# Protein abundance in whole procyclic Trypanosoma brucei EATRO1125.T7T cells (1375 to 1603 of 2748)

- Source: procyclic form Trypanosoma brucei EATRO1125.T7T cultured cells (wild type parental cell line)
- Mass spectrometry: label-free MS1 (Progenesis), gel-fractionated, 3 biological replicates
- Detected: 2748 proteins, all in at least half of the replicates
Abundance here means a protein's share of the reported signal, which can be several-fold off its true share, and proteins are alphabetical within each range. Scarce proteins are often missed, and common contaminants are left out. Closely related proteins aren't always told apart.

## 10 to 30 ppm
id	description
Tb11.1400	translation initiation factor eIF2B delta subunit, putative
Tb11.v5.0596.1-p1	serine/threonine protein kinase, putative
TB927.1.1580	electron transport protein SCO1/2, putative
TB927.1.3000	amidohydrolase, putative
TB927.1.3070	Uncharacterized protein
TB927.1.4410	SUMO-interacting motif-containing protein
Tb927.1.450:pseudogenic_transcript-p1	retrotransposon hot spot protein (RHS, pseudogene), putative
Tb927.10.10340:mRNA-p1	structural maintenance of chromosome 2, putative
Tb927.10.11700:mRNA-p1	guanylate kinase, putative
Tb927.10.12410:mRNA-p1	hypothetical protein, conserved
Tb927.10.12430:mRNA-p1	Noc2p family, putative
Tb927.10.12590:mRNA-p1	hypothetical protein, conserved
Tb927.10.14390:mRNA-p1	FACT complex subunit POB3
Tb927.10.14770:mRNA-p1	Associated kinase of Tb14-3-3
Tb927.10.14860:mRNA-p1	NADH-ubiquinone oxidoreductase B14 subunit
Tb927.10.1560:mRNA-p1	Nucleolar protein 91
Tb927.10.15870:mRNA-p1	RNA binding protein, putative
Tb927.10.1720:mRNA-p1	ATP-dependent DEAD/H RNA helicase, putative
Tb927.10.2490:mRNA-p1	glucose-6-phosphate 1-dehydrogenase
Tb927.10.2640:mRNA-p1	intraflagellar transport protein 81
Tb927.10.3170:mRNA-p1	ABC transporter, putative
Tb927.10.3540:mRNA-p1	hypothetical protein, conserved
Tb927.10.3570:mRNA-p1	RNA editing exonuclease 2
Tb927.10.4040:mRNA-p1	3-keto-dihydrosphingosine reductase
Tb927.10.4620:mRNA-p1	peptidyl-prolyl cis-trans isomerase, putative
Tb927.10.4900:mRNA-p1	TPR-repeat-containing chaperone protein DNAJ, putative
Tb927.10.5140:mRNA-p1	Mitogen-activated protein kinase 6
Tb927.10.5880:mRNA-p1	Proteophosphoglycan, putative
Tb927.10.6300:mRNA-p1	Mitochondrial ribosomal protein S5
Tb927.10.6350:mRNA-p1	trypanin
Tb927.10.6610:mRNA-p1	chaperone protein DnaJ, putative
Tb927.10.7090:mRNA-p1	Alternative oxidase, mitochondrial
Tb927.10.730:mRNA-p1	ATP synthase, putative
Tb927.10.7440:mRNA-p1	ATP-dependent RNA helicase MTR4
Tb927.10.7610:mRNA-p1	NADH-ubiquinone oxidoreductase complex I subunit, putative
Tb927.10.7680:mRNA-p1	GTPase activating protein, putative
Tb927.10.7810:mRNA-p1	Pre-rRNA-processing protein ESF1, putative
Tb927.10.8080:mRNA-p1	Uncharacterized conserved protein (DUF2042), putative
Tb927.10.8730:mRNA-p1	ABC1 family, putative
Tb927.10.8910:mRNA-p1	Nucleoporin NUP181
Tb927.11.10480:mRNA-p1	PQQ-like domain/WD domain, G-beta repeat/Utp21 specific WD40 associated putative domain containing protein, putative
Tb927.11.10690:mRNA-p1	hypothetical protein, conserved
Tb927.11.10770:mRNA-p1	VHS domain containing protein, putative
Tb927.11.10800:mRNA-p1	Domain of unknown function (DUF4496), putative
Tb927.11.10960:mRNA-p1	2OG-Fe(II) oxygenase superfamily, putative
Tb927.11.11210:mRNA-p1	paraflagellar rod component, putative
Tb927.11.11290:mRNA-p1	heat shock protein 70, putative
Tb927.11.11380:mRNA-p1	SUMO-interacting motif-containing protein
Tb927.11.11550:mRNA-p1	DNA topoisomerase II alpha, putative
Tb927.11.11570:mRNA-p1	Translation initiation factor eIF-2B subunit epsilon, putative
Tb927.11.12940:mRNA-p1	Uncharacterised protein family (UPF0160), putative
Tb927.11.13510:mRNA-p1	hypothetical protein, conserved
Tb927.11.13740:mRNA-p1	procyclic-enriched flagellar receptor adenylate cyclase 5
Tb927.11.13920:mRNA-p1	kinesin-II 85 Kd subunit, putative
Tb927.11.14140:mRNA-p1	ethanolamine-phosphate cytidylyltransferase
Tb927.11.14220:mRNA-p1	Regulator of ESAG9-1
Tb927.11.14390:mRNA-p1	hypothetical protein, conserved
Tb927.11.14560:mRNA-p1	Cleavage and polyadenylation specificity factor CPSF160, putative
Tb927.11.14970:mRNA-p1	hypothetical protein, conserved
Tb927.11.15070:mRNA-p1	Basal body protein
Tb927.11.15120:mRNA-p1	hypothetical protein, conserved
Tb927.11.15450:mRNA-p1	Basal body protein
Tb927.11.15590:mRNA-p1	hypothetical protein, conserved
Tb927.11.15640:mRNA-p1	mitochondrial RNA binding complex 1 subunit
Tb927.11.15680:mRNA-p1	hypothetical protein, conserved
Tb927.11.16030:mRNA-p1	proteasome regulatory non-ATP-ase subunit 7
Tb927.11.16090:mRNA-p1	Outer dynein arm docking complex protein 2, putative
Tb927.11.16510:mRNA-p1	hypothetical protein, conserved
Tb927.11.180:mRNA-p1	electron transfer flavoprotein, putative
Tb927.11.2090:mRNA-p1	choline kinase
Tb927.11.2370:mRNA-p1	mRNA export factor MEX67
Tb927.11.2520:mRNA-p1	UDP-n-acetylglucosamine pyrophosphorylase
Tb927.11.2570:mRNA-p1	hypothetical protein, conserved
Tb927.11.2580:mRNA-p1	Present in the outer mitochondrial membrane proteome 11
Tb927.11.2910:mRNA-p1	phosphoglycerate mutase, putative
Tb927.11.320:mRNA-p1	dynein light chain 1, putative
Tb927.11.3290:mRNA-p1	Tripartite attachment complex protein 166
Tb927.11.3900:mRNA-p1	glycosyltransferase family-like protein, putative
Tb927.11.4030:mRNA-p1	hypothetical protein, conserved
Tb927.11.4200:mRNA-p1	mannose-specific lectin, putative
Tb927.11.4650.2:mRNA-p1	Mitochondrial ribosomal protein L52, kinetoplast ribosomal PPR-repeat containing protein 13
Tb927.11.4900:mRNA-p1	WD40/YVTN repeat-like-containing protein
Tb927.11.5510:mRNA-p1	dynein light chain p28, axonemal, putative
Tb927.11.5650:mRNA-p1	replication factor C, subunit 1, putative
Tb927.11.5950:mRNA-p1	hypothetical protein, conserved
Tb927.11.6780:mRNA-p1	regulator of chromatin condensation, putative
Tb927.11.7150:mRNA-p1	NGG1 interacting factor 3-like
Tb927.11.7500:mRNA-p1	Protein of unknown function (DUF423), putative
Tb927.11.8120:mRNA-p1	protein transport protein SEC13, putative
Tb927.11.8290:mRNA-p1	DIS3-like exonuclease, putative
Tb927.11.870:mRNA-p1	mitochondrial ribosomal protein l23
Tb927.11.8800:mRNA-p1	hypothetical protein, conserved
Tb927.11.8950:mRNA-p1	leucine rich repeat
Tb927.11.9040:mRNA-p1	conserved protein
Tb927.11.9180:mRNA-p1	ADP-ribosylation factor GTPase activating protein, putative
Tb927.11.9550:mRNA-p1	replication factor C, subunit 4, putative
Tb927.11.9960:mRNA-p1	Protein of unknown function (DUF2870), putative
Tb927.2.2130:mRNA-p1	small GTP-binding protein RAB6, putative
Tb927.2.2670:mRNA-p1	histone H4 variant
Tb927.2.270:pseudogenic_transcript-p1	retrotransposon hot spot protein 3 (RHS3), frameshift
Tb927.2.380:mRNA-p1	retrotransposon hot spot protein 2 (RHS2), putative
Tb927.2.4930:mRNA-p1	esterase, putative
Tb927.2.5820:mRNA-p1	hypothetical protein, conserved
Tb927.3.1060:mRNA-p1	cAMP Response Protein 4
Tb927.3.1080:mRNA-p1	Present in the outer mitochondrial membrane proteome 23
Tb927.3.2050:mRNA-p1	Minicircle replication factor 172
Tb927.3.2150:mRNA-p1	protein phosphatase 2C, putative
Tb927.3.2670:mRNA-p1	hypothetical protein, conserved
Tb927.3.3850:mRNA-p1	COPII coat assembly protein sec16
Tb927.3.4160:mRNA-p1	XPC-binding domain/UBA/TS-N domain containing protein, putative
Tb927.3.4190:mRNA-p1	endosomal integral membrane protein, putative
Tb927.3.4260:mRNA-p1	Acetyl-CoA hydrolase
Tb927.3.4420:mRNA-p1	hypothetical protein, conserved
Tb927.3.4720:mRNA-p1	dynamin-1-like protein
Tb927.3.4910:mRNA-p1	signal peptide peptidase, putative
Tb927.3.5430:mRNA-p1	hypothetical protein, conserved
Tb927.3.5610:mRNA-p1	Mitochondrial ribosomal protein L3
Tb927.3.680:mRNA-p1	cytochrome P450, putative
Tb927.3.700:mRNA-p1	hypothetical protein, conserved
Tb927.4.110:pseudogenic_transcript-p1	retrotransposon hot spot protein 1 (RHS1), interrupted
Tb927.4.1250:mRNA-p1	peroxisome biogenesis factor 1, putative
Tb927.4.1680:mRNA-p1	ZFP family member, putative
Tb927.4.2280:mRNA-p1	hypothetical protein, conserved
Tb927.4.3560:mRNA-p1	protein phoshatase 1, putative
Tb927.4.400:mRNA-p1	Double RNA binding domain protein 7
Tb927.4.4360:mRNA-p1	monoglyceride lipase, putative
Tb927.4.4990:mRNA-p1	ubiquinol-cytochrome c reductase, putative
Tb927.4.5200:mRNA-p1	Nucleoporin NUP62
Tb927.4.630:mRNA-p1	MICOS complex subunit MIC34
Tb927.4.760:mRNA-p1	AP-1 adapter complex gamma subunit, putative
Tb927.5.1130:mRNA-p1	hypothetical protein, conserved
Tb927.5.1760:mRNA-p1	Isoprenylcysteine alpha-carbonyl methylesterase, putative
Tb927.5.1900:mRNA-p1	Outer dynein arm docking complex protein 1, putative
Tb927.5.1930:mRNA-p1	signal peptidase subunit, putative
Tb927.5.2560:mRNA-p1	hypothetical protein, conserved
Tb927.5.2640:mRNA-p1	nicotinamide/nicotinic acid mononucleotide adenylyltransferase
Tb927.5.2950:mRNA-p1	Component of motile flagella 3
Tb927.5.3210:mRNA-p1	small ubiquitin-related modifier
Tb927.5.3230:mRNA-p1	hypothetical protein, conserved
Tb927.5.3260:mRNA-p1	WD domain, G-beta repeat, putative
Tb927.5.3970:mRNA-p1	adenylate kinase, putative
Tb927.5.4110:mRNA-p1	hypothetical protein, conserved
Tb927.5.4360:mRNA-p1	hypothetical protein, conserved
Tb927.5.4560:mRNA-p1	guanine deaminase, putative
Tb927.5.500:mRNA-p1	hypothetical protein, conserved
Tb927.5.5430.1-p1	Variant Surface Glycoprotein, putative
Tb927.5.590:mRNA-p1	protein phosphatase 1, regulatory subunit, putative
Tb927.5.780:mRNA-p1	hypothetical protein, conserved
Tb927.6.1400:mRNA-p1	cyclophilin-type peptidyl-prolyl cis-trans isomerase, putative
Tb927.6.1900:mRNA-p1	essential nuclear protein 1, putative
Tb927.6.1920:mRNA-p1	hypothetical protein, conserved
Tb927.6.2560:mRNA-p1	hypothetical protein, conserved
Tb927.6.2860:mRNA-p1	WD domain, G-beta repeat, putative
Tb927.6.2880:mRNA-p1	kinesin, putative
Tb927.6.3890:mRNA-p1	replication factor C, subunit 2, putative
Tb927.6.4390:mRNA-p1	kinesin, putative
Tb927.6.4760:mRNA-p1	T-complex protein 11, putative
Tb927.6.4780.1:mRNA-p1	DNA ligase I, putative
Tb927.6.4800:mRNA-p1	hypothetical protein, conserved
Tb927.6.4960:mRNA-p1	Zinc finger CCCH domain-containing protein 47
Tb927.6.5080:mRNA-p1	Protein of unknown function (DUF3808), putative
Tb927.6.5120:mRNA-p1	60S acidic ribosomal protein P2, putative
Tb927.6.5160:pseudogenic_transcript-p1	retrotransposon hot spot protein 3 (RHS3), point mutation
Tb927.6.640:mRNA-p1	ApaH-like phosphatase ALPH1
Tb927.7.1060:mRNA-p1	ISWI complex protein
Tb927.7.1430:mRNA-p1	leucine-rich repeat protein (LRRP), putative
Tb927.7.1910:mRNA-p1	pyridoxal phosphate containing glycine decarboxylase, putative
Tb927.7.2260:mRNA-p1	SEP domain containing protein, putative
Tb927.7.3040:mRNA-p1	F-box and WD40 domain containing protein
Tb927.7.3410:mRNA-p1	centrin-4
Tb927.7.3450:mRNA-p1	protein I/6
Tb927.7.3810:mRNA-p1	Cold-shock' DNA-binding domain containing protein, putative
Tb927.7.3880:mRNA-p1	Basal body protein
Tb927.7.4460:mRNA-p1	von Willebrand factor type A domain containing protein, putative
Tb927.7.5230:mRNA-p1	lanosterol synthase
Tb927.7.5560:mRNA-p1	glucosamine-fructose-6-phosphate aminotransferase, putative
Tb927.7.5840:mRNA-p1	hypothetical protein, conserved
Tb927.7.640:mRNA-p1	hypothetical protein, conserved
Tb927.7.6660:mRNA-p1	chaperone protein DnaJ, putative
Tb927.7.6830:mRNA-p1	trans-sialidase, putative
Tb927.7.6930:mRNA-p1	ATPase, putative
Tb927.7.6970:mRNA-p1	paraflagellar rod protein, putative
Tb927.7.7070:mRNA-p1	MYND finger, putative
Tb927.7.7220:mRNA-p1	hypothetical protein, conserved
Tb927.7.7330:mRNA-p1	NADH dehydrogenase (ubiquinone) 1 alpha subcomplex subunit, putative
Tb927.8.1080:mRNA-p1	centrin, putative
Tb927.8.1270:mRNA-p1	Nucleolar protein 54
Tb927.8.1410:mRNA-p1	pre-rrna-processing protein tsr1 homolog
Tb927.8.1540:mRNA-p1	hypothetical protein, conserved
Tb927.8.1790:mRNA-p1	hypothetical protein, conserved
Tb927.8.1910:mRNA-p1	metallo-peptidase, Clan MH, Family M18
Tb927.8.2330:mRNA-p1	hypothetical protein, conserved
Tb927.8.4230:mRNA-p1	hypothetical protein, conserved
Tb927.8.4640:mRNA-p1	Component of motile flagella 19
Tb927.8.5260:mRNA-p1	60S ribosomal protein L39, putative
Tb927.8.5510:mRNA-p1	apurinic/apyrimidinic endonuclease, putative
Tb927.8.6070:mRNA-p1	Trypanosome basal body component protein
Tb927.8.6200:mRNA-p1	tubulin folding cofactor D, putative
Tb927.8.7260:mRNA-p1	kinetoplast-associated protein, putative
Tb927.8.7380:mRNA-p1	dihydrolipoamide dehydrogenase, point mutation
Tb927.8.7640:mRNA-p1	amino acid transporter 1, putative
Tb927.8.820:mRNA-p1	VID27 cytoplasmic protein, putative
Tb927.8.8310:mRNA-p1	chaperone protein DnaJ, putative
Tb927.9.10160:mRNA-p1	MICOS complex subunit MIC60
Tb927.9.10790:mRNA-p1	hypothetical protein
Tb927.9.11030:mRNA-p1	cAMP-dependent protein kinase catalytic subunit 2
Tb927.9.11330:mRNA-p1	proteasome beta 2 subunit, putative
Tb927.9.11580:mRNA-p1	glycosomal membrane protein
Tb927.9.11840:mRNA-p1	pre-rRNA-processing protein PNO1, putative
Tb927.9.12300:mRNA-p1	replication factor C, subunit 3, putative
Tb927.9.12700:mRNA-p1	phospholipase A1, putative
Tb927.9.13580:mRNA-p1	hypothetical protein, conserved
Tb927.9.14220:mRNA-p1	metacaspase 5, putative
Tb927.9.15040:mRNA-p1	DTW domain containing protein, putative
Tb927.9.15190:mRNA-p1	ribosomal protein L15, putative
Tb927.9.2010:mRNA-p1	kynureninase, putative
Tb927.9.2075:mRNA-p1	hypothetical protein
Tb927.9.2760:mRNA-p1	EB1-like C-terminal motif containing protein, putative
Tb927.9.3750:mRNA-p1	hypothetical protein, conserved
Tb927.9.3760:mRNA-p1	Nucleoporin GLE2
Tb927.9.4420:mRNA-p1	Beat-regulation protein
Tb927.9.5460:mRNA-p1	Eukaryotic translation initiation factor 4 gamma 2
Tb927.9.6920:mRNA-p1	hypothetical protein, conserved
Tb927.9.7080:mRNA-p1	hypothetical protein, conserved
Tb927.9.7180:mRNA-p1	adenosine monophosphate deaminase, putative
Tb927.9.8720:mRNA-p1	fructose-1,6-bisphosphatase
Tb927.9.9020:mRNA-p1	ribosome-interacting GTPase 2, putative
Tb927.9.9550:mRNA-p1	conserved protein, unknown function
ZCH321	RNA-binding protein ZCH321